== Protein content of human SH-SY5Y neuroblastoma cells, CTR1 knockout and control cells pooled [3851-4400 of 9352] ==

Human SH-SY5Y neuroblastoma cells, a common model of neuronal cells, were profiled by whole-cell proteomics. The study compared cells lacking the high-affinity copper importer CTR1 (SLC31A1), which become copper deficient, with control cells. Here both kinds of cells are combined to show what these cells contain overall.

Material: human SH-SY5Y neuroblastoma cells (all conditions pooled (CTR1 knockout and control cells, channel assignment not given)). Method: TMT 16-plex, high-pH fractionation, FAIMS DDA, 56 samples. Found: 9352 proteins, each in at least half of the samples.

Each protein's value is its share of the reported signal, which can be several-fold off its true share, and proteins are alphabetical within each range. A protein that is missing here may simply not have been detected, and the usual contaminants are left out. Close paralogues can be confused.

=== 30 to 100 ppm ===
symbol	description
AACS	Acetoacetyl-CoA synthetase
ABCB10	ATP-binding cassette sub-family B member 10, mitochondrial
ABHD14B	Putative protein-lysine deacylase ABHD14B
ABHD16A	Phosphatidylserine lipase ABHD16A
ABRAXAS2	BRISC complex subunit Abraxas 2
ABT1	Activator of basal transcription 1
ACE	Angiotensin-converting enzyme
ACP2	Lysosomal acid phosphatase
ACTR5	Actin-related protein 5
ADAM22	Disintegrin and metalloproteinase domain-containing protein 22
AFAP1	Actin filament-associated protein 1
AFF4	AF4/FMR2 family member 4
AGO1	Protein argonaute-1
AGPAT1	1-acyl-sn-glycerol-3-phosphate acyltransferase alpha
AGPAT3	1-acyl-sn-glycerol-3-phosphate acyltransferase gamma
AGPAT4	1-acyl-sn-glycerol-3-phosphate acyltransferase delta
AGPAT5	1-acyl-sn-glycerol-3-phosphate acyltransferase epsilon
AGTPBP1	Cytosolic carboxypeptidase 1
ALG2	Alpha-1,3/1,6-mannosyltransferase ALG2
ALMS1	Centrosome-associated protein ALMS1
ALS2	Alsin
ANAPC2	Anaphase-promoting complex subunit 2
ANGEL2	Protein angel homolog 2
ANKIB1	Ankyrin repeat and IBR domain-containing protein 1
ANKRD11	Ankyrin repeat domain-containing protein 11
ANKRD50	Ankyrin repeat domain-containing protein 50
ANKRD54	Ankyrin repeat domain-containing protein 54
ANKZF1	tRNA endonuclease ANKZF1
ANTXR2	Anthrax toxin receptor 2
AP2S1	AP-2 complex subunit sigma
AP3S1	AP-3 complex subunit sigma-1
AP3S2	AP-3 complex subunit sigma-2
APOO	MICOS complex subunit MIC26
ARF6	ADP-ribosylation factor 6
ARHGAP12	Rho GTPase-activating protein 12
ARHGAP42	Rho GTPase-activating protein 42
ARHGEF18	Rho guanine nucleotide exchange factor 18
ARL1	ADP-ribosylation factor-like protein 1
ARL6	ADP-ribosylation factor-like protein 6
ATE1	Arginyl-tRNA--protein transferase 1
ATG4B	Cysteine protease ATG4B
ATG5	Autophagy protein 5
ATP5F1D	ATP synthase F(1) complex subunit delta, mitochondrial
ATP6AP1	V-type proton ATPase subunit S1
AVL9	Late secretory pathway protein AVL9 homolog
BABAM2	BRISC and BRCA1-A complex member 2
BAP1	Ubiquitin carboxyl-terminal hydrolase BAP1
BASP1	Brain acid soluble protein 1
BEND3	BEN domain-containing protein 3
BICD1	Protein bicaudal D homolog 1
BLTP3B	Bridge-like lipid transfer protein family member 3B
BRAP	BRCA1-associated protein
BRAT1	Integrator complex assembly factor BRAT1
BRCA1	Breast cancer type 1 susceptibility protein
BRCC3	Lys-63-specific deubiquitinase BRCC36
BRD9	Bromodomain-containing protein 9
BRIP1	Fanconi anemia group J protein
BRPF1	Peregrin
BTF3L4	Transcription factor BTF3 homolog 4
BUD23	18S rRNA (guanine-N(7))-methyltransferase
C2CD5	C2 domain-containing protein 5
C8orf33	UPF0488 protein C8orf33
C9orf72	Guanine nucleotide exchange factor C9orf72
CACTIN	Splicing factor Cactin
CAMK2G	Calcium/calmodulin-dependent protein kinase type II subunit gamma
CAMLG	Guided entry of tail-anchored proteins factor CAMLG
CAPN5	Calpain-5
CC2D1B	Coiled-coil and C2 domain-containing protein 1B
CCDC43	Coiled-coil domain-containing protein 43
CCDC59	Thyroid transcription factor 1-associated protein 26
CCNA2	Cyclin-A2
CCND1	G1/S-specific cyclin-D1
CCNK	Cyclin-K
CCP110	Centriolar coiled-coil protein of 110 kDa
CD44	CD44 antigen
CD47	Leukocyte surface antigen CD47
CD63	CD63 antigen
CDK19	Cyclin-dependent kinase 19
CDK2AP1	Cyclin-dependent kinase 2-associated protein 1
CDK4	Cyclin-dependent kinase 4
CDK7	Cyclin-dependent kinase 7
CDKAL1	Threonylcarbamoyladenosine tRNA methylthiotransferase
CDYL	Chromodomain Y-like protein
CENPE	Centromere-associated protein E
CENPI	Centromere protein I
CEP290	Centrosomal protein of 290 kDa
CEP76	Centrosomal protein of 76 kDa
CHMP6	Charged multivesicular body protein 6
CIAO1	Probable cytosolic iron-sulfur protein assembly protein CIAO1
CISD1	CDGSH iron-sulfur domain-containing protein 1
CLEC16A	Protein CLEC16A
CLN5	Bis(monoacylglycero)phosphate synthase CLN5
CLSPN	Claspin
CMC1	COX assembly mitochondrial protein homolog
CMC2	COX assembly mitochondrial protein 2 homolog
CNOT2	CCR4-NOT transcription complex subunit 2
CNOT6	CCR4-NOT transcription complex subunit 6
COG8	Conserved oligomeric Golgi complex subunit 8
COMMD10	COMM domain-containing protein 10
COMMD3	COMM domain-containing protein 3
COMMD9	COMM domain-containing protein 9
COPS7A	COP9 signalosome complex subunit 7a
COPS7B	COP9 signalosome complex subunit 7b
COPZ1	Coatomer subunit zeta-1
COTL1	Coactosin-like protein
COX7B	Cytochrome c oxidase subunit 7B, mitochondrial
CRBN	Protein cereblon
CREB1	Cyclic AMP-responsive element-binding protein 1
CROT	Peroxisomal carnitine O-octanoyltransferase
CRYBG3	Very large A-kinase anchor protein
CSNK1G1	Casein kinase I isoform gamma-1
CSTB	Cystatin-B
CTU2	Cytoplasmic tRNA 2-thiolation protein 2
CXXC1	CXXC-type zinc finger protein 1
CYB5A	Cytochrome b5
CYC1	Cytochrome c1, heme protein, mitochondrial
DAAM1	Disheveled-associated activator of morphogenesis 1
DAG1	Dystroglycan 1
DCTD	Deoxycytidylate deaminase
DCTN5	Dynactin subunit 5
DCTN6	Dynactin subunit 6
DCUN1D5	DCN1-like protein 5
DDHD1	Phospholipase DDHD1
DDHD2	Triacylglycerol hydrolase DDHD2
DDR2	Discoidin domain-containing receptor 2
DENND10	DENN domain-containing protein 10
DERL1	Derlin-1
DIAPH3	Protein diaphanous homolog 3
DMXL1	DmX-like protein 1
DNPH1	5-hydroxymethyl-dUMP N-hydrolase
DOP1B	Protein DOP1B
DPH2	2-(3-amino-3-carboxypropyl)histidine synthase subunit 2
DPM3	Dolichol-phosphate mannosyltransferase subunit 3
DPP7	Dipeptidyl peptidase 2
DPY19L1	Protein C-mannosyl-transferase DPY19L1
DSN1	Kinetochore-associated protein DSN1 homolog
DUS3L	tRNA-dihydrouridine(47) synthase [NAD(P)(+)]-like
DVL3	Segment polarity protein dishevelled homolog DVL-3
E2F4	Transcription factor E2F4
ECSIT	Evolutionarily conserved signaling intermediate in Toll pathway, mitochondrial
EIF4E2	Eukaryotic translation initiation factor 4E type 2
ELAVL3	ELAV-like protein 3
ELP6	Elongator complex protein 6
EMC4	ER membrane protein complex subunit 4
ENO3	Beta-enolase
EOGT	EGF domain-specific O-linked N-acetylglucosamine transferase
EPHB4	Ephrin type-B receptor 4
EPHX2	Bifunctional epoxide hydrolase 2
EXOSC1	Exosome complex component CSL4
EXTL2	Exostosin-like 2
EXTL3	Exostosin-like 3
FAHD2A	Oxaloacetate tautomerase FAHD2A, mitochondrial
FAM111B	Serine protease FAM111B
FAM20B	Glycosaminoglycan xylosylkinase
FARP2	FERM, ARHGEF and pleckstrin domain-containing protein 2
FBLIM1	Filamin-binding LIM protein 1
FBXO30	F-box only protein 30
FCHO2	F-BAR domain only protein 2
FER	Tyrosine-protein kinase Fer
FGD4	FYVE, RhoGEF and PH domain-containing protein 4
FHIP2A	FHF complex subunit HOOK interacting protein 2A
FIGNL1	Fidgetin-like protein 1
FMN1	Formin-1
FMNL3	Formin-like protein 3
FN3K	Fructosamine-3-kinase
FNDC3B	Fibronectin type III domain-containing protein 3B
FPGT	Fucose-1-phosphate guanylyltransferase
FUT8	Alpha-(1,6)-fucosyltransferase
FYTTD1	UAP56-interacting factor
GABARAP	Gamma-aminobutyric acid receptor-associated protein
GADD45GIP1	Large ribosomal subunit protein mL64
GALM	Galactose mutarotase
GCFC2	Intron Large complex component GCFC2
GCSH	Glycine cleavage system H protein, mitochondrial
GEN1	Flap endonuclease GEN homolog 1
GET4	Golgi to ER traffic protein 4 homolog
GGA1	ADP-ribosylation factor-binding protein GGA1
GGA2	ADP-ribosylation factor-binding protein GGA2
GGA3	ADP-ribosylation factor-binding protein GGA3
GID8	Glucose-induced degradation protein 8 homolog
GLIPR2	Golgi-associated plant pathogenesis-related protein 1
GMEB1	Glucocorticoid modulatory element-binding protein 1
GNAI1	Guanine nucleotide-binding protein G(i) subunit alpha-1
GNB1	Guanine nucleotide-binding protein G(I)/G(S)/G(T) subunit beta-1
GNG12	Guanine nucleotide-binding protein G(I)/G(S)/G(O) subunit gamma-12
GNG2	Guanine nucleotide-binding protein G(I)/G(S)/G(O) subunit gamma-2
GOLGA1	Golgin subfamily A member 1
GOLM2	Protein GOLM2
GOLPH3	Golgi phosphoprotein 3
GPALPP1	GPALPP motifs-containing protein 1
GPAT4	Glycerol-3-phosphate acyltransferase 4
GPATCH11	G patch domain-containing protein 11
GPC2	Glypican-2
GSK3A	Glycogen synthase kinase-3 alpha
GSTZ1	Maleylacetoacetate isomerase
GTF2A2	Transcription initiation factor IIA subunit 2
GTF2H2	General transcription factor IIH subunit 2
GTPBP10	GTP-binding protein 10
GTPBP6	Putative GTP-binding protein 6
H1-3	Histone H1.3
HAUS1	HAUS augmin-like complex subunit 1
HAUS2	HAUS augmin-like complex subunit 2
HAUS8	HAUS augmin-like complex subunit 8
HAX1	HCLS1-associated protein X-1
HDGFL3	Hepatoma-derived growth factor-related protein 3
HEBP1	Heme-binding protein 1
HIBADH	3-hydroxyisobutyrate dehydrogenase, mitochondrial
HMG20A	High mobility group protein 20A
HMGN3	High mobility group nucleosome-binding domain-containing protein 3
HPS5	BLOC-2 complex member HPS5
HPS6	BLOC-2 complex member HPS6
HSBP1	Heat shock factor-binding protein 1
HSF1	Heat shock factor protein 1
ICA1	Islet cell autoantigen 1
IFT140	Intraflagellar transport protein 140 homolog
IFT27	Intraflagellar transport protein 27 homolog
IFT56	Intraflagellar transport protein 56
IGBP1	Immunoglobulin-binding protein 1
ING4	Inhibitor of growth protein 4
INSR	Insulin receptor
IRAK1	Interleukin-1 receptor-associated kinase 1
ISCU	Iron-sulfur cluster assembly enzyme ISCU
ITCH	E3 ubiquitin-protein ligase Itchy homolog
ITPK1	Inositol-tetrakisphosphate 1-kinase
ITPKB	Inositol-trisphosphate 3-kinase B
JAK1	Tyrosine-protein kinase JAK1
KANK2	KN motif and ankyrin repeat domain-containing protein 2
KAT8	Histone acetyltransferase KAT8
KCTD12	BTB/POZ domain-containing protein KCTD12
KCTD3	BTB/POZ domain-containing protein KCTD3
KCTD5	BTB/POZ domain-containing protein KCTD5
KDM1B	Lysine-specific histone demethylase 2
KDM5A	Lysine-specific demethylase 5A
KDM5B	Lysine-specific demethylase 5B
KIF26A	Kinesin-like protein KIF26A
KLF16	Krueppel-like factor 16
KMT2B	Histone-lysine N-methyltransferase 2B
KMT2C	Histone-lysine N-methyltransferase 2C
KRI1	Protein KRI1 homolog
L3MBTL2	Lethal(3)malignant brain tumor-like protein 2
LACTB	Serine beta-lactamase-like protein LACTB, mitochondrial
LANCL2	LanC-like protein 2
LATS1	Serine/threonine-protein kinase LATS1
LIMD1	LIM domain-containing protein 1
LLPH	Protein LLP homolog
LMF2	Lipase maturation factor 2
LONRF2	LON peptidase N-terminal domain and RING finger protein 2
LPGAT1	Acyl-CoA:lysophosphatidylglycerol acyltransferase 1
LSAMP	Limbic system-associated membrane protein
LSM3	U6 snRNA-associated Sm-like protein LSm3
LYSMD1	LysM and putative peptidoglycan-binding domain-containing protein 1
MADD	MAP kinase-activating death domain protein
MAP3K20	Mitogen-activated protein kinase kinase kinase 20
MAP3K4	Mitogen-activated protein kinase kinase kinase 4
MAX	Protein max
MCC	Colorectal mutant cancer protein
MCRIP1	Mapk-regulated corepressor-interacting protein 1
MECR	Enoyl-[acyl-carrier-protein] reductase, mitochondrial
MED15	Mediator of RNA polymerase II transcription subunit 15
MED29	Mediator of RNA polymerase II transcription subunit 29
MED4	Mediator of RNA polymerase II transcription subunit 4
MELK	Maternal embryonic leucine zipper kinase
METTL1	tRNA (guanine-N(7)-)-methyltransferase
MGAT5	Alpha-1,6-mannosylglycoprotein 6-beta-N-acetylglucosaminyltransferase A
MIER1	Mesoderm induction early response protein 1
MLF2	Myeloid leukemia factor 2
MLLT1	Protein ENL
MND1	Meiotic nuclear division protein 1 homolog
MOCOS	Molybdenum cofactor sulfurase
MOCS3	Adenylyltransferase and sulfurtransferase MOCS3
MORF4L1	Mortality factor 4-like protein 1
MPG	DNA-3-methyladenine glycosylase
MPI	Mannose-6-phosphate isomerase
MPZL1	Myelin protein zero-like protein 1
MRM1	rRNA methyltransferase 1, mitochondrial
MRPL14	Large ribosomal subunit protein uL14m
MRPL28	Large ribosomal subunit protein bL28m
MRPL46	Large ribosomal subunit protein mL46
MRPL48	Large ribosomal subunit protein mL48
MRPL51	Large ribosomal subunit protein mL51
MRPL53	Large ribosomal subunit protein mL53
MRPS18A	Large ribosomal subunit protein mL66
MRPS30	Large ribosomal subunit protein mL65
MRPS33	Small ribosomal subunit protein mS33
MTA3	Metastasis-associated protein MTA3
MTARC1	Mitochondrial amidoxime-reducing component 1
MTARC2	Mitochondrial amidoxime reducing component 2
MTCL3	Microtubule cross-linking factor 3
MTF2	Metal-response element-binding transcription factor 2
MTHFR	Methylenetetrahydrofolate reductase (NADPH)
MTMR1	Phosphatidylinositol-3-phosphate phosphatase MTMR1
MVK	Mevalonate kinase
MYLK	Myosin light chain kinase, smooth muscle
N4BP2	NEDD4-binding protein 2
NAB2	NGFI-A-binding protein 2
NARF	Nuclear prelamin A recognition factor
NCOA6	Nuclear receptor coactivator 6
NCSTN	Nicastrin
NDE1	Nuclear distribution protein nudE homolog 1
NDRG3	Protein NDRG3
NDUFA13	NADH dehydrogenase [ubiquinone] 1 alpha subcomplex subunit 13
NDUFA6	NADH dehydrogenase [ubiquinone] 1 alpha subcomplex subunit 6
NDUFB4	NADH dehydrogenase [ubiquinone] 1 beta subcomplex subunit 4
NDUFC2	NADH dehydrogenase [ubiquinone] 1 subunit C2
NEK7	Serine/threonine-protein kinase Nek7
NEPRO	Nucleolus and neural progenitor protein
NFIC	Nuclear factor 1 C-type
NFRKB	Nuclear factor related to kappa-B-binding protein
NFS1	Cysteine desulfurase
NGLY1	Peptide-N(4)-(N-acetyl-beta-glucosaminyl)asparagine amidase
NIBAN1	Protein Niban 1
NMT2	Glycylpeptide N-tetradecanoyltransferase 2
NOPCHAP1	NOP protein chaperone 1
NQO2	Ribosyldihydronicotinamide dehydrogenase [quinone]
NR2F1	COUP transcription factor 1
NSRP1	Nuclear speckle splicing regulatory protein 1
NSUN4	5-cytosine rRNA methyltransferase NSUN4
NSUN6	tRNA (cytosine(72)-C(5))-methyltransferase NSUN6
NT5C	5'(3')-deoxyribonucleotidase, cytosolic type
NT5C2	Cytosolic purine 5'-nucleotidase
NT5E	5'-nucleotidase
NUDT4	Diphosphoinositol polyphosphate phosphohydrolase 2
NUFIP1	FMR1-interacting protein NUFIP1
NUP43	Nucleoporin Nup43
NUP58	Nucleoporin p58/p45
OARD1	ADP-ribose glycohydrolase OARD1
OBI1	ORC ubiquitin ligase 1
P3H3	Prolyl 3-hydroxylase 3
PALS1	Protein PALS1
PAN2	PAN2-PAN3 deadenylation complex catalytic subunit PAN2
PANK2	Pantothenate kinase 2, mitochondrial
PARP2	Poly [ADP-ribose] polymerase 2
PARP4	Protein mono-ADP-ribosyltransferase PARP4
PARS2	Probable proline--tRNA ligase, mitochondrial
PCNT	Pericentrin
PCYOX1L	Prenylcysteine oxidase 1-like
PDCL	Phosducin-like protein
PDIA5	Protein disulfide-isomerase A5
PDLIM1	PDZ and LIM domain protein 1
PDRG1	p53 and DNA damage-regulated protein 1
PDXK	Pyridoxal kinase
PDZD8	PDZ domain-containing protein 8
PELO	Protein pelota homolog
PFKFB2	6-phosphofructo-2-kinase/fructose-2,6-bisphosphatase 2
PGGT1B	Geranylgeranyl transferase type-1 subunit beta
PGM2L1	Glucose 1,6-bisphosphate synthase
PHACTR4	Phosphatase and actin regulator 4
PHF8	Histone lysine demethylase PHF8
PICK1	PRKCA-binding protein
PIK3C2B	Phosphatidylinositol 4-phosphate 3-kinase C2 domain-containing subunit beta
PIP5K1A	Phosphatidylinositol 4-phosphate 5-kinase type-1 alpha
PLGRKT	Plasminogen receptor (KT)
PODXL	Podocalyxin
POLG2	DNA polymerase subunit gamma-2
POLR1C	DNA-directed RNA polymerases I and III subunit RPAC1
POLR1D	DNA-directed RNA polymerases I and III subunit RPAC2
POLR1F	DNA-directed RNA polymerase I subunit RPA43
POLR1G	DNA-directed RNA polymerase I subunit RPA34
POLR2K	DNA-directed RNA polymerases I, II, and III subunit RPABC4
POLR3D	DNA-directed RNA polymerase III subunit RPC4
POMGNT1	Protein O-linked-mannose beta-1,2-N-acetylglucosaminyltransferase 1
PPM1E	Protein phosphatase 1E
PPP1R12C	Protein phosphatase 1 regulatory subunit 12C
PPP4C	Serine/threonine-protein phosphatase 4 catalytic subunit
PPP4R3B	Serine/threonine-protein phosphatase 4 regulatory subunit 3B
PQBP1	Polyglutamine-binding protein 1
PRAME	Melanoma antigen preferentially expressed in tumors
PRDM15	PR domain zinc finger protein 15
PRKAA2	5'-AMP-activated protein kinase catalytic subunit alpha-2
PRKCD	Protein kinase C delta type
PRKD3	Serine/threonine-protein kinase D3
PRKRIP1	PRKR-interacting protein 1
PRR12	Proline-rich protein 12
PRUNE1	Exopolyphosphatase PRUNE1
PSMG1	Proteasome assembly chaperone 1
PTCD1	Pentatricopeptide repeat-containing protein 1, mitochondrial
PURB	Transcriptional regulator protein Pur-beta
PXN	Paxillin
Q6ZSR9	Uncharacterized protein FLJ45252
R3HDM1	R3H domain-containing protein 1
RAB11FIP1	Rab11 family-interacting protein 1
RAB12	Ras-related protein Rab-12
RAB39B	Ras-related protein Rab-39B
RAB3C	Ras-related protein Rab-3C
RAB5A	Ras-related protein Rab-5A
RABIF	Guanine nucleotide exchange factor MSS4
RABL2B	Rab-like protein 2B
RAD54L2	Helicase ARIP4
RAP2C	Ras-related protein Rap-2c
RASA2	Ras GTPase-activating protein 2
RBM33	RNA-binding protein 33
RBM45	RNA-binding protein 45
RBM5	RNA-binding protein 5
RBM7	RNA-binding protein 7
RCOR2	REST corepressor 2
RCOR3	REST corepressor 3
RDH13	Retinol dehydrogenase 13
RICTOR	Rapamycin-insensitive companion of mTOR
RIDA	2-iminobutanoate/2-iminopropanoate deaminase
RILPL1	RILP-like protein 1
RIPOR1	Rho family-interacting cell polarization regulator 1
RMND1	Required for meiotic nuclear division protein 1 homolog
RMND5A	E3 ubiquitin-protein transferase RMND5A
RNF114	E3 ubiquitin-protein ligase RNF114
RNF2	E3 ubiquitin-protein ligase RING2
ROMO1	Reactive oxygen species modulator 1
RPAIN	RPA-interacting protein
RPAP1	RNA polymerase II-associated protein 1
RPP40	Ribonuclease P protein subunit p40
RPS29	Small ribosomal subunit protein uS14
RPUSD4	Pseudouridylate synthase RPUSD4, mitochondrial
RRAS2	Ras-related protein R-Ras2
RRN3	RNA polymerase I-specific transcription initiation factor RRN3
RRP7A	Ribosomal RNA-processing protein 7 homolog A
RSRC2	Arginine/serine-rich coiled-coil protein 2
RTN4IP1	NAD(P)H oxidoreductase RTN4IP1, mitochondrial
SAMD4B	Protein Smaug homolog 2
SAP30	Histone deacetylase complex subunit SAP30
SAR1B	Small COPII coat GTPase SAR1B
SBF2	Myotubularin-related protein 13
SCAI	Protein SCAI
SCAMP4	Secretory carrier-associated membrane protein 4
SCO1	Protein SCO1 homolog, mitochondrial
SDCBP	Syntenin-1
SELENOF	Selenoprotein F
SENP1	Sentrin-specific protease 1
SEPSECS	O-phosphoseryl-tRNA(Sec) selenium transferase
SEPTIN10	Septin-10
SERF2	Small EDRK-rich factor 2
SF3B4	Splicing factor 3B subunit 4
SFXN3	Sideroflexin-3
SHOC2	Leucine-rich repeat protein SHOC-2
SIK3	Serine/threonine-protein kinase SIK3
SIN3B	Paired amphipathic helix protein Sin3b
SINHCAF	SIN3-HDAC complex-associated factor
SIPA1L3	Signal-induced proliferation-associated 1-like protein 3
SIRT2	NAD-dependent protein deacetylase sirtuin-2
SLC25A12	Electrogenic aspartate/glutamate antiporter SLC25A12, mitochondrial
SLC25A25	Mitochondrial adenyl nucleotide antiporter SLC25A25
SLC25A4	ADP/ATP translocase 1
SLC7A5	Large neutral amino acids transporter small subunit 1
SMAD9	Mothers against decapentaplegic homolog 9
SMAP1	Stromal membrane-associated protein 1
SMARCAL1	SWI/SNF-related matrix-associated actin-dependent regulator of chromatin subfamily A-like protein 1
SMG5	Nonsense-mediated mRNA decay factor SMG5
SMG7	Nonsense-mediated mRNA decay factor SMG7
SMYD5	Protein-lysine N-trimethyltransferase SMYD5
SNAPIN	SNARE-associated protein Snapin
SNF8	Vacuolar-sorting protein SNF8
SNIP1	Smad nuclear-interacting protein 1
SNRNP27	U4/U6.U5 small nuclear ribonucleoprotein 27 kDa protein
SNRPD1	Small nuclear ribonucleoprotein Sm D1
SNX15	Sorting nexin-15
SNX30	Sorting nexin-30
SP1	Transcription factor Sp1
SPAG5	Sperm-associated antigen 5
SPC25	Kinetochore protein Spc25
SPCS3	Signal peptidase complex subunit 3
SPG11	Spatacsin
SPTY2D1	Protein SPT2 homolog
SQSTM1	Sequestosome-1
SS18	Protein SSXT
SSU72	RNA polymerase II subunit A C-terminal domain phosphatase SSU72
STAT5B	Signal transducer and activator of transcription 5B
STEEP1	STING ER exit protein
STX4	Syntaxin-4
SUMF2	Inactive C-alpha-formylglycine-generating enzyme 2
SURF1	Surfeit locus protein 1
SYVN1	E3 ubiquitin-protein ligase synoviolin
TADA3	Transcriptional adapter 3
TBCEL	Tubulin-specific chaperone cofactor E-like protein
TBL1XR1	F-box-like/WD repeat-containing protein TBL1XR1
TCF20	Transcription factor 20
TCP11L1	T-complex protein 11-like protein 1
TDRD3	Tudor domain-containing protein 3
TDRKH	Tudor and KH domain-containing protein
TEX2	Testis-expressed protein 2
TEX264	Testis-expressed protein 264
TGOLN2	Trans-Golgi network integral membrane protein 2
TIGAR	Fructose-2,6-bisphosphatase TIGAR
TIMM10B	Mitochondrial import inner membrane translocase subunit Tim10 B
TMCO1	Calcium load-activated calcium channel
TMED5	Transmembrane emp24 domain-containing protein 5
TMEM109	Voltage-gated monoatomic cation channel TMEM109
TMEM126A	Transmembrane protein 126A
TMEM263	Transmembrane protein 263
TMTC2	Protein O-mannosyl-transferase TMTC2
TNRC6A	Trinucleotide repeat-containing gene 6A protein
TONSL	Tonsoku-like protein
TRABD	TraB domain-containing protein
TRAF5	TNF receptor-associated factor 5
TRAPPC10	Trafficking protein particle complex subunit 10
TRIAP1	TP53-regulated inhibitor of apoptosis 1
TRIM27	Zinc finger protein RFP
TRIM3	Tripartite motif-containing protein 3
TRIM32	E3 ubiquitin-protein ligase TRIM32
TRIM46	Tripartite motif-containing protein 46
TRIOBP	TRIO and F-actin-binding protein
TRMT2A	tRNA (uracil-5-)-methyltransferase homolog A
TRUB1	Pseudouridylate synthase TRUB1
TSTD1	Thiosulfate:glutathione sulfurtransferase
TUBGCP6	Gamma-tubulin complex component 6
TUSC3	Dolichyl-diphosphooligosaccharide--protein glycosyltransferase subunit TUSC3
TXNIP	Thioredoxin-interacting protein
UBE2D2	Ubiquitin-conjugating enzyme E2 D2
UBE2E3	Ubiquitin-conjugating enzyme E2 E3
UBE2H	Ubiquitin-conjugating enzyme E2 H
UBE2R2	Ubiquitin-conjugating enzyme E2 R2
UBE2S	Ubiquitin-conjugating enzyme E2 S
UBR3	E3 ubiquitin-protein ligase UBR3
UCHL3	Ubiquitin carboxyl-terminal hydrolase isozyme L3
UCK2	Uridine-cytidine kinase 2
UCKL1	Uridine-cytidine kinase-like 1
UIMC1	BRCA1-A complex subunit RAP80
UNC119B	Protein unc-119 homolog B
UQCR10	Cytochrome b-c1 complex subunit 9
UQCRB	Cytochrome b-c1 complex subunit 7
UQCRQ	Cytochrome b-c1 complex subunit 8
USP16	Ubiquitin carboxyl-terminal hydrolase 16
USP28	Ubiquitin carboxyl-terminal hydrolase 28
USP33	Ubiquitin carboxyl-terminal hydrolase 33
VARS2	Valine--tRNA ligase, mitochondrial
VGF	Neurosecretory protein VGF
VPS26C	Vacuolar protein sorting-associated protein 26C
VTI1B	Vesicle transport through interaction with t-SNAREs homolog 1B
WASHC3	WASH complex subunit 3
WBP4	WW domain-binding protein 4
WDFY1	WD repeat and FYVE domain-containing protein 1
WDR45	WD repeat domain phosphoinositide-interacting protein 4
WDR73	Integrator complex assembly factor WDR73
WDR74	WD repeat-containing protein 74
WDR81	WD repeat-containing protein 81
WDR91	WD repeat-containing protein 91
WIPF2	WAS/WASL-interacting protein family member 2
WRAP53	Telomerase Cajal body protein 1
WRN	Bifunctional 3'-5' exonuclease/ATP-dependent helicase WRN
WWP2	NEDD4-like E3 ubiquitin-protein ligase WWP2
XIAP	E3 ubiquitin-protein ligase XIAP
XPNPEP3	Xaa-Pro aminopeptidase 3
XPO6	Exportin-6
YEATS4	YEATS domain-containing protein 4
YTHDF3	YTH domain-containing family protein 3
ZC3H7B	Zinc finger CCCH domain-containing protein 7B
ZEB1	Zinc finger E-box-binding homeobox 1
ZNF346	Zinc finger protein 346
ZNF384	Zinc finger protein 384
ZNF687	Zinc finger protein 687
ZNF800	Zinc finger protein 800
ZNF830	Zinc finger protein 830
ZNF845	Zinc finger protein 845